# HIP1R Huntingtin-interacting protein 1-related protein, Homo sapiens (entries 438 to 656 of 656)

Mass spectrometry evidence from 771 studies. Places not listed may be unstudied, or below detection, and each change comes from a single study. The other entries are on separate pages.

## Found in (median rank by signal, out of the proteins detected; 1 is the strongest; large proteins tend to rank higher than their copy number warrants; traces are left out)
- prostate cancer cells	rank 4300 of 8400 (2 studies, 4000 to 4600)
- LPS141 cells	rank 3800 of 6600 (1 study)
- HMC3 cells	rank 4300 of 8100 (2 studies, 4100 to 4400)
- thoracic aorta	rank 3900 of 6800 (1 study)
- Burkitt lymphoma tumor	rank 3300 of 4900 (1 study)
- iPSC-derived midbrain dopaminergic neurons	rank 3900 of 6800 (2 studies, 3800 to 4000)
- BJ-5ta cells	rank 3900 of 6400 (1 study)
- NCI-H292 cells	rank 3700 of 6000 (1 study)
- brain organoids (Homo sapiens with Oropouche virus)	rank 3500 of 5200 (1 study)
- skin fibroblasts	rank 4000 of 6500 (2 studies, 2800 to 5200)
- A549 cells (Homo sapiens with Influenza B virus)	rank 3600 of 5300 (1 study)
- SW1990 cells	rank 4100 of 7000 (1 study)
- iPSC-derived myoblasts	rank 3800 of 5700 (1 study)
- SK-MEL-2 cells	rank 4000 of 6600 (1 study)
- T cells	rank 3600 of 5100 (1 study)
- KG-1a cells	rank 3900 of 6000 (1 study)
- THP-1 macrophages (Homo sapiens with Vaccinia virus)	rank 4200 of 7200 (1 study)
- DAOY cells	rank 4200 of 7000 (1 study)
- BLM cells	rank 4500 of 7700 (1 study)
- MIA PaCa-2 cells	rank 4000 of 6100 (5 studies, 2200 to 5200)
- HUVEC-CS cells	rank 3900 of 5900 (1 study)
- OCI-AML5 cells	rank 4000 of 5900 (1 study)
- iPSC-derived astrocytes (Homo sapiens with JC polyomavirus)	rank 4500 of 7600 (1 study)
- iPSC-derived midbrain progenitor cells	rank 4200 of 6700 (1 study)
- vertebra	rank 4000 of 5700 (1 study)
- CD8+ CAR-T cells	rank 4200 of 6400 (1 study)
- QBI-293 cells	rank 4400 of 7000 (1 study)
- THP-1 macrophages	rank 4400 of 7100 (1 study)
- EOL-1 cells	rank 4000 of 5900 (1 study)
- OV231 cells	rank 4500 of 7200 (1 study)
- pancreatic cancer cells	rank 4200 of 6300 (1 study)
- U-87 MG cells	rank 4800 of 7900 (2 studies)
- H460 cells	rank 4500 of 6500 (1 study)
- LX-2 cells	rank 4800 of 7300 (2 studies, 4600 to 5000)
- lymphoma cell lines	rank 5400 of 9100 (1 study)
- cardiac organoids	rank 4600 of 6600 (1 study)
- MelJuSo cells	rank 4600 of 6700 (1 study)
- MV4-11 cells	rank 4900 of 7400 (1 study)
- lentoid bodies	rank 5400 of 8700 (1 study)
- NCI-H2030 cells	rank 5500 of 7900 (1 study)

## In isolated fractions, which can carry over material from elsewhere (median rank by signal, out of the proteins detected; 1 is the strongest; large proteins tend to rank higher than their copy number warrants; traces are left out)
- PC-3 cells, extracellular vesicles	rank 320 of 3600 (1 study)
- LNCaP cells, extracellular vesicles	rank 370 of 3800 (1 study)
- spinal cord, synaptoneurosomes	rank 580 of 5500 (1 study)
- cerebral cortex, synaptoneurosomes	rank 590 of 5400 (1 study)
- OVCAR-8 cells, cell surface	rank 320 of 1300 (1 study)
- HCT116 cells, nucleus	rank 610 of 3500 (2 studies, 480 to 740)
- PNT2 cells, membranes	rank 590 of 3000 (1 study)
- iPSC-derived cardiac fibroblast matrix, decellularized extracellular matrix	rank 830 of 5700 (1 study)
- Jurkat cells, extracellular vesicles	rank 790 of 4600 (1 study)
- fibroblasts, organelles (Homo sapiens with Murine respirovirus)	rank 1100 of 6700 (1 study)
- Huh7 cells, nucleus	rank 860 of 4200 (1 study)
- HEK293 cells, polysome fractions 11-20	rank 650 of 2300 (1 study)
- angular gyrus, sarkosyl-insoluble fraction	rank 1200 of 7500 (1 study)
- plasma cells, cell surface	rank 950 of 3500 (1 study)
- white matter, extracellular vesicles	rank 960 of 3500 (1 study)
- Huh7 cells, cytoplasm	rank 1300 of 5700 (1 study)
- rhabdomyosarcoma cells, membranes	rank 1200 of 4500 (1 study)
- fibroblasts, nucleus (Homo sapiens with Murine respirovirus)	rank 1500 of 6600 (1 study)
- brain white matter, myelin	rank 1200 of 4600 (1 study)
- cerebral cortex, microvessels	rank 1400 of 6100 (1 study)
- HBEC34-KT cells, culture medium	rank 1300 of 5000 (1 study)
- LS1034 cells, culture medium	rank 1500 of 5700 (1 study)
- glioblastoma cells, mitochondria-associated membranes	rank 1900 of 7500 (1 study)

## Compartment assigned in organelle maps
- cytosol, including cytoskeleton	HCC827 cells, NCI-H322 cells, U251 cells

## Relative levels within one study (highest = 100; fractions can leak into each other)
- biliary tract cancer cell lines 100, breast cancer cell lines 65, kidney cancer cell lines 63, endometrium cancer cell lines 61, down to autonomic ganglia cancer cell lines 30
- HCC1419 cells 100, HCC1143 cells 72, BT-20 cells 60, MCF7 cells 58, down to SUM149PT cells 35
- HCC1599 cells 100, MDA-MB-453 cells 96, SUM185PE cells 82, HCC2157 cells 81, down to BT-549 cells 34
- hepatocytes 100, liver sinusoidal endothelial cells 83, Kupffer cells 10, hepatic stellate cells 4
- foreskin fibroblasts 100, embryoid bodies 89, induced pluripotent stem cells 56
- HT-29 cells 100, RKO cells 74, induced pluripotent stem cells 27
- KG-1 cells 100, PLB-985 cells 83, RS4;11 cells 70, SKM-1 cells 65, down to HL-60 cells 16
- SK-MEL-1 cells 100, SK-MEL-3 cells 50, SH-4 cells 38, A375 cells 20, down to RPMI-7951 cells 11
- COG-LL-402h cells 100, 380 cells 94, MHH-CALL-3 cells 74, Kasumi-2 cells 73, down to SEM cells 15
- COR-L24 cells 100, TT cells 58, KYSE-270 cells 39, SU.86.86 cells 27
- PNT2 cells membranes 100, SK-BR-3 cells membranes 54, Caco-2 cells membranes 28
- HUVEC 100, iPSC-derived endothelial cells 47, induced pluripotent stem cells 9
- CAL-33 cells 100, Jurkat cells 88, HEK293T cells 79, SK-N-AS cells 17
- U2OS cells 100, HCT116 cells 99, HEK293T cells 55, RPE1 cells 40
- MCF7 cells 100, A431 cells 88, NCI-H1975 cells 59, SK-MEL-147 cells 52, down to NCI-H2030 cells 13
- Panc 10.05 cells 100, HPAC cells 92, AsPC-1 cells 74, PANC-1 cells 57, down to MIA PaCa-2 cells 17
- U2OS cells 100, MCF7 cells 76, GAMG cells 58, RKO cells 30, down to A549 cells 10
- JHOC-5 cells 100, ES-2 cells 100, SK-OV-3 cells 86, NIH:OVCAR-3 cells 83, down to OVSAHO cells 50
- fractions of neural stem cells: cytosol 100, whole 86, nucleus 34

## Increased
- dexamethasone (1 µM, 48 h) vs untreated [human A549 lung adenocarcinoma cells]: 1.8x (n=4)
- TNFa-mix vs untreated [human Caco-2 cells]: 2x (n=6)
- SARS-CoV-2 infection (24 h) vs mock [human Calu-3 cells]: 1.4x (n=3)
- STBD1 siRNA knockdown vs control siRNA [human clear cell renal cell carcinoma (ccRCC) cell line cells]: 1.6x (n=3)
- day 43 vs day 0 of differentiation [human cerebral organoids derived from stem cells]: 2.1x (n=4)
- day 70 vs day 0 of differentiation [human cerebral organoids derived from stem cells]: 3.7x (n=4)
- day 120 vs day 0 of differentiation [human cerebral organoids derived from stem cells]: 3x (n=4)
- cortical organoids (IDMA medium) vs undifferentiated iPSCs [10-week cortical organoids differentiated from human induced pluripotent stem cells vs human induced pluripotent stem cells (UCLiOO017-A-1 line)]: 9.7x (n=3)
- cortical organoids (BrainPhys medium) vs undifferentiated iPSCs [10-week cortical organoids differentiated from human induced pluripotent stem cells vs human induced pluripotent stem cells (UCLiOO017-A-1 line)]: 8.3x (n=3)
- 14 days of differentiation (PBS) vs undifferentiated [human neural stem cells differentiated in culture for 14 days vs human neural stem cells in culture]: 2.6x (n=3)
- embryoid bodies vs iPSCs [embryoid bodies differentiated from human hi12 iPSCs vs human hi12 induced pluripotent stem cells]: 1.6x (n=3)
- toxic epidermal necrolysis vs healthy skin [pan-cytokeratin-positive keratinocytes laser-microdissected from FFPE skin biopsies of people]: 2.3x (n=5)
- Sendai virus infection vs uninfected [subcellular fractions of human fibroblast cells]: 1.7x (n=3)
- Sendai virus (8 h) vs uninfected [human fibroblast cells]: 2.3x (n=2)
- 5 µM DDI199 (48 h) vs untreated [patient-derived GNS166 glioma stem cells]: 4.8x (n=3)
- 5 µM FRB44 vs untreated [patient-derived GNS166 glioma stem cells cultured as adherent neural stem cell cultures]: 2.3x (n=4)
- 5 µM FRB56 vs untreated [patient-derived GNS166 glioma stem cells cultured as adherent neural stem cell cultures]: 2.3x (n=4)
- hydrocortisone (2.75 µM, 48 h) vs vehicle [human H1944 lung adenocarcinoma cells grown after hormone deprivation]: 3.5x (n=3)
- miR-195-5p mimic vs negative control mimic [human HCT116 colorectal cancer cells]: 1.6x (n=3)
- HCMV infection (48 h) vs mock, in wild-type cells [human HFF-1 foreskin fibroblasts]: 2.4x (n=4)
- HCMV infection (72 h) vs mock, in wild-type cells [human HFF-1 foreskin fibroblasts]: 1.9x (n=4)
- HCMV infection (48 h) vs mock, in ZAP knockout cells [human HFF-1 foreskin fibroblasts]: 1.7x (n=4)
- HCMV infection (72 h) vs mock, in ZAP knockout cells [human HFF-1 foreskin fibroblasts]: 2.1x (n=4)
- heat-inactivated MVA (18 h) vs mock-infected [human HFFF-TERT telomerase-immortalised foreskin fibroblasts]: 2.9x (n=2)
- venetoclax-azacitidine resistant subline vs parental [human HL-60 acute myeloid leukemia cells]: 3.7x (n=4)
- replicative senescent vs proliferative [total lysate of human IMR90 lung fibroblasts]: 1.5x (n=4)
- serum starvation (0.01% FBS, 1 day) vs complete medium [proliferative early-passage human IMR90 lung fibroblasts]: 1.6x (n=3)
- induced hepatocytes vs iPSCs, both control [induced hepatocytes differentiated from human iPSCs in culture vs human induced pluripotent stem cells]: 1.8x (n=5)
- Ngn2-induced neurons (18 days) vs hiPSCs [human hiPSC-derived Ngn2-induced neurons vs human hiPSCs]: 4.9x (n=2)
- day 60 vs day 5 of maturation, wild type [human iPSC-derived cardiomyocytes]: 3.9x (n=3)
- day 60 vs day 5 of maturation, cTnC D65A mutant [human iPSC-derived cardiomyocytes]: 7x (n=3)
- iPSC-derived endothelial cells (day 21) vs undifferentiated iPSCs [human iPSC-derived endothelial cells vs human induced pluripotent stem cells]: 4.2x (n=3)
- day 17 of differentiation vs day 0 [human induced pluripotent stem cells differentiated into keratinocytes in culture]: 2.8x (n=5)
- day 10 of neuronal differentiation vs undifferentiated iPSCs [human KOLF2.1J iPSCs differentiated into neurons in culture]: 5.9x (n=5)
- day 14 of neuronal differentiation vs undifferentiated iPSCs [human KOLF2.1J iPSCs differentiated into neurons in culture]: 11x (n=5)
- day 21 of neuronal differentiation vs undifferentiated iPSCs [human KOLF2.1J iPSCs differentiated into neurons in culture]: 14x (n=5)
- day 28 of neuronal differentiation vs undifferentiated iPSCs [human KOLF2.1J iPSCs differentiated into neurons in culture]: 15x (n=5)
- day 4 of differentiation vs day 0 iPSCs [human Ff-I01 iPSCs differentiated into hepatocyte-like cells in 2D culture]: 2.3x (n=2)
- day 7 of differentiation vs day 0 iPSCs [human Ff-I01 iPSCs differentiated into hepatocyte-like cells in 2D culture]: 2.1x (n=3)
- day 9 of differentiation vs day 0 iPSCs [human Ff-I01 iPSCs differentiated into hepatocyte-like cells in 2D culture]: 2.4x (n=3)
- day 11 of differentiation vs day 0 iPSCs [human Ff-I01 iPSCs differentiated into hepatocyte-like cells in 2D culture]: 2.8x (n=3); this study has 3 more such comparisons
- apical-out suspension culture vs Matrigel culture, both in differentiation medium for 6 days [human jejunal enteroids derived from adult stem cells]: 1.8x (n=4)
- day 15 of differentiation vs day 0, wild type [human LUHMES cells differentiated towards neurons in culture]: quantified only in WT day 15 (n=3)
- palbociclib (7 days) vs DMSO, in serum-containing medium [human MDA-MB-231 breast cancer cells]: 1.7x (n=2)
- palbociclib (7 days) vs DMSO, serum-free medium for the last 24 h [human MDA-MB-231 breast cancer cells]: 1.7x (n=3)
- palbociclib (7 days) vs DMSO [serum-free culture medium of human MDA-MB-231 breast cancer cells]: 1.3x (n=3)
- CPYPP (10 µM, 24 h) vs untreated [human MDA-MB-435 cells]: quantified only in CPYPP (n=2)
- Zika virus Pf13 (48 h) vs mock-infected [human primary myoblasts from quadriceps muscle]: quantified only in Pf13 48 h (n=3)
- EZH2 inhibitor vs DMSO [human OCI-Ly7 diffuse large B cell lymphoma cells]: 1.6x (n=4)
- day 18 vs day 0 of neuronal induction, 2D culture [human ReNcell neural stem cells differentiated into neurons]: 1.5x (n=2)
- differentiated vs undifferentiated, wild type [human SH-SY5Y neuroblastoma cells]: 1.6x (n=3)
- FT671 vs DMSO, undifferentiated [human SH-SY5Y neuroblastoma cells]: 1.6x (n=3)
- 500 nM decitabine vs untreated [human SKOV3-IP1 ovarian cancer cells]: 1.7x (n=3)
- MZ1-resistant vs parental [human SUM159 breast cancer cells]: 1.6x (n=4)
- semantic dementia vs non-demented controls [laser-microdissected grey matter of temporal cortex from human post-mortem brain]: 1.6x (n=22)
- 40 nM bis-HTE-dd-cGAMP for 18 h vs untreated [human THP-1 monocytic cells]: 2.3x (n=4)
- oscillatory shear stress vs static [human umbilical vein endothelial cells (HUVEC) cultured under flow or static conditions]: 1.7x (n=4)

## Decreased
- 22Rv1 prostate cancer cells vs benign RWPE-1 cells, both in MEM [human 22Rv1 prostate cancer cells vs human RWPE-1 benign prostate epithelial cells]: 2.4x (n=3)
- EBV infection (2 days) vs uninfected [primary B cells isolated from human peripheral blood and cultured]: 1.5x (n=3)
- EBV infection (4 days) vs uninfected [primary B cells isolated from human peripheral blood and cultured]: 2.3x (n=3)
- EBV infection (7 days) vs uninfected [primary B cells isolated from human peripheral blood and cultured]: 2.5x (n=3)
- EBV infection (14 days) vs uninfected [primary B cells isolated from human peripheral blood and cultured]: 3.3x (n=3)
- EBV infection (28 days) vs uninfected [primary B cells isolated from human peripheral blood and cultured]: 5x (n=3)
- 24 h after induction vs uninduced, both DMSO vehicle [chromatin fraction of human BLaER1 cells]: 2.4x (n=3)
- 3D culture vs 2D culture [human C3A hepatocellular carcinoma cells]: 1.7x (n=3)
- TGFB1 (10 ng/mL, 48 h) vs untreated [human HCCLM3 hepatocellular carcinoma cells]: 1.7x (n=3)
- indisulam (24 h) vs DMSO [human HCT116 cells]: 1.6x (n=6)
- GTPBP8 knockout vs wild type [mitochondria isolated from human HEK293 cells]: 1.9x (n=3)
- MLN4924 vs DMSO in cysteine-free medium [human HEK293T cells]: 3x (n=4)
- Zika virus infection vs mock, in empty-vector control cells [human Huh7.5 hepatoma cells transduced with lentivirus]: 1.9x (n=4)
- dengue virus 2 infection vs mock, in empty-vector control cells [human Huh7.5 hepatoma cells transduced with lentivirus]: 2.9x (n=5)
- day 1 vs day 0 of neuronal differentiation [H9 human embryonic stem cells differentiating into induced neurons by NGN2 induction]: 1.3x (n=2)
- day 2 vs day 0 of neuronal differentiation [H9 human embryonic stem cells differentiating into induced neurons by NGN2 induction]: 1.4x (n=2)
- day 4 vs day 0 of neuronal differentiation [H9 human embryonic stem cells differentiating into induced neurons by NGN2 induction]: 1.8x (n=2)
- day 6 vs day 0 of neuronal differentiation [H9 human embryonic stem cells differentiating into induced neurons by NGN2 induction]: 1.4x (n=2)
- day 7 of neuronal induction vs undifferentiated iPSCs [human iPSC-derived cells carrying doxycycline-inducible NGN2, cultured feeder-free]: 1.7x (n=3)
- iPSC 201B7 vs parental dermal fibroblasts [human induced pluripotent stem cells 201B7 vs human dermal fibroblasts HDF1388 in culture]: 1.5x (n=3)
- CTL019 CAR-T cells (3 days) vs no CAR-T cells, non-targeting control [human JeKo-1 mantle cell lymphoma cells with CRISPR activation]: 1.7x (n=3)
- chronic BRAF-inhibitor resistant vs parental, both DMSO-treated [human K029A melanoma cells]: 2.7x (n=3)
- ATP6V1E1 knockdown vs non-targeting control [lysosomes isolated by Lyso-IP from human K562 CRISPRi cells (total lysosomal extract)]: 2.7x (n=3)
- imatinib-resistant ImR vs parental K562, both drug-free [human K562 chronic myeloid leukemia cells and their imatinib-resistant derivative ImR]: 1.5x (n=4)
- differentiation day 3 (72 h) vs proliferating myoblasts (day -1) [immortalized human KM155C25 skeletal muscle satellite cells]: 1.3x (n=3)
- differentiation day 4 (96 h) vs proliferating myoblasts (day -1) [immortalized human KM155C25 skeletal muscle satellite cells]: 1.5x (n=3)
- hepatocellular carcinoma vs intrahepatic cholangiocarcinoma on normal liver [fresh-frozen tumour tissue from patients with liver or bile duct cancers]: 4.5x (n=6)
- LNCaP prostate cancer cells vs benign RWPE-1 cells, both in MEM [human LNCaP prostate cancer cells vs human RWPE-1 benign prostate epithelial cells]: 1.9x (n=3)
- classical Hodgkin lymphoma cells vs germinal centre B cells [laser-microdissected cells from FFPE lymph node tissue of a patient with composite lymphoma]: 3x (n=4, technical repeats)
- classical Hodgkin lymphoma cells vs small lymphocytic lymphoma cells [laser-microdissected cells from FFPE lymph node tissue of a patient with composite lymphoma]: 3.3x (n=4, technical repeats)
- PC3 prostate cancer cells vs benign RWPE-1 cells, both in MEM [human PC3 prostate cancer cells vs human RWPE-1 benign prostate epithelial cells]: 1.6x (n=3)
- STAU1 knockdown vs control [human RD embryonal rhabdomyosarcoma cells]: 8.8x (n=3)
- KSFM vs MEM culture medium in RWPE-1 cells [human RWPE-1 benign prostate epithelial cells]: 1.8x (n=3)
- rosiglitazone vs DMSO (8 days) [in vitro differentiated human SGBS adipocytes]: 2.1x (n=3)
- 10 µM TBBPA vs DMSO (8 days) [in vitro differentiated human SGBS adipocytes]: 4.7x (n=4)
- 10 µM TCBPA vs DMSO (8 days) [in vitro differentiated human SGBS adipocytes]: 3.6x (n=4)
- 10 µM TCBPS vs DMSO (8 days) [in vitro differentiated human SGBS adipocytes]: 1.6x (n=4)
- laminar vs oscillatory shear stress [human umbilical vein endothelial cells (HUVEC) cultured under flow or static conditions]: 1.6x (n=4)
- reconditioning with whole blood vs decellularized [tissue-engineered human veins]: 1.3x (n=15)

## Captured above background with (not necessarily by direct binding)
- RAF1-TurboID vs GFP-TurboID, both amino acid starved for 30 min [streptavidin pull-downs of biotinylated proteins from human cells with doxycycline-inducible TurboID fusions]: 2.5x (n=3)
- RAF1 catalytic domain-TurboID vs GFP-TurboID, both serum starved for 20 h [streptavidin pull-downs of biotinylated proteins from human cells with doxycycline-inducible TurboID fusions]: 2x (n=3)
- RAF1 catalytic domain-TurboID vs GFP-TurboID, both amino acid starved for 30 min [streptavidin pull-downs of biotinylated proteins from human cells with doxycycline-inducible TurboID fusions]: 2.5x (n=3)
- Kir2.1 Δ314-315 mutant BioID vs transmembrane control BioID [BirA*-FLAG bait BioID streptavidin pull-downs from human Flp-In T-REx 293 cells]: quantified only in Kir2.1 mutant (n=3)
- GFP-METTL9 pull-down vs GFP alone [GFP-Trap pull-downs from human HEK-293 T-REx Flp-In cells]: quantified only in GFP-METTL9 (n=3)
- POU5F1B-HA pull-down vs GFP control [anti-HA pull-downs from human HT29 colorectal cancer cells with doxycycline-induced transgene]: 2.3x (n=3)
- anti-G9a pull-down vs control IgG pull-down [immunoprecipitates from human induced pluripotent stem cells]: quantified only in G9a IP (n=3, technical repeats)
- anti-DCAF1 pull-down vs IgG pull-down, VPR08 (300)-treated cells [immunoprecipitates from human JJN3 myeloma cells]: 2.8x (n=3)
- EV RNA-tagged pull-down vs control, 3 h co-incubation [RNA-binding protein pull-downs from human Jurkat T cells co-incubated with EVs from RBE cells]: quantified only in EV RNA 3 h (n=3)
- EV RNA-tagged pull-down vs control, 5 h co-incubation [RNA-binding protein pull-downs from human Jurkat T cells co-incubated with EVs from RBE cells]: quantified only in EV RNA 5 h (n=3)
- Flag-UBL3 pull-down vs Flag-UBL3 C113/114A mutant pull-down [anti-FLAG pull-downs from human MDA-MB-231 cells]: 5.1x (n=3)
- anti-TBC1D4 pull-down (basal) vs control IgG [anti-TBC1D4 immunoprecipitates from human skeletal muscle]: quantified only in Basal (n=4)
- anti-TBC1D4 pull-down (insulin-stimulated) vs control IgG [anti-TBC1D4 immunoprecipitates from human skeletal muscle]: quantified only in Insulin (n=4)

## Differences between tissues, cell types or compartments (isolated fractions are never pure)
- late vs early endosomes, infected without amphotericin B [Homo sapiens A549 cells]: 2.3x lower (n=3)
- density fraction 4 (endo-lysosomal-enriched EVs) vs fraction 1 (plasma membrane-enriched EVs) [extracellular vesicles isolated by density gradient from postmortem brain tissue of individuals with Alzheimer's disease]: 1.9x higher (n=8)
- density fraction 8 vs fraction 1 [extracellular vesicles isolated by density gradient from postmortem brain tissue of individuals with Alzheimer's disease]: 3.4x higher (n=5)
- nucleus vs cytosol, resting cells [Homo sapiens CD4+ T cells]: 2.6x lower (n=3)
- membrane/organelle fraction vs cytosol, resting cells [Homo sapiens CD4+ T cells]: 1.6x lower (n=3)
- isolated cerebral vessels vs bulk cortical tissue [cortical brain tissue of healthy adult humans]: 2.4x lower (n=4)
- fibroblasts vs iPSCs [Homo sapiens]: 1.8x higher (n=3)
- foreskin fibroblasts vs H9 embryonic stem cells [Homo sapiens]: 1.5x higher (n=3)
- nuclear fraction vs cytoplasmic fraction [Homo sapiens HEK293F cells]: 2.3x higher (n=4)
- microsomes vs cell lysate [human HEK293T cells expressing cleavable epitope-tagged REEP5]: 1.6x lower (n=3)
- hepatic stellate cells vs hepatocytes [Homo sapiens]: 19x lower (n=3)
- HepG2 cells vs PH5CH hepatocytes [Homo sapiens]: 3.2x lower (n=3)
- HT-29 cells vs iPSCs [Homo sapiens]: 3.8x higher (n=3)
- HUVECs vs iPSCs [Homo sapiens]: 11x higher (n=3)
- 100,000 g pellet vs 10,000 g pellet [extracellular vesicles from conditioned medium of human Jurkat cells]: 2x lower (n=3)
- nucleus vs whole cell input [human neural stem cells]: 2x lower (n=4)
- nucleus vs cytosol [human neural stem cells]: 2.5x lower (n=4)
- hSYN1::dTomato+ neurons vs SOX2::EGFP+ progenitors at day 40 [Homo sapiens]: 1.3x higher (n=3)
- hSYN1::dTomato+ neurons vs SOX2::EGFP+ progenitors at day 90 [Homo sapiens]: 1.3x higher (n=3)
- hSYN1::dTomato+ neurons vs SOX2::EGFP+ progenitors at day 120 [Homo sapiens]: 1.3x higher (n=3)
- RKO cells vs iPSCs [Homo sapiens]: 2.8x higher (n=3)

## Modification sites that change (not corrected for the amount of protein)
- K92 acetylation (O75146): MS-275 (3 µM, 24 h) vs untreated [human HAP1 cells]: 2.4x higher (n=3)
- S1045 phosphorylation (O75146): 10% serum (10 min) vs untreated [human cardiac myocytes (HCM) in culture]: 5.6x higher (n=4)
- S1045 phosphorylation (O75146): Prostetin (250 nM, 1 h) vs DMSO, both stimulated with bFGF [human D425 medulloblastoma cells]: 2.2x lower (n=3)
- S1045 phosphorylation (O75146): 10% serum (10 min) vs untreated [human DLD-1 cells]: 1.7x higher (n=4)
- S1045 phosphorylation (O75146): 10% serum (10 min) vs untreated [human ML-1 cells]: 6.7x higher (n=4)
- S441 phosphorylation (O75146): 30 min anti-IgM stimulation vs unstimulated, both with DMSO solvent [human BL-2 Burkitt lymphoma cells]: 2.3x higher (n=2)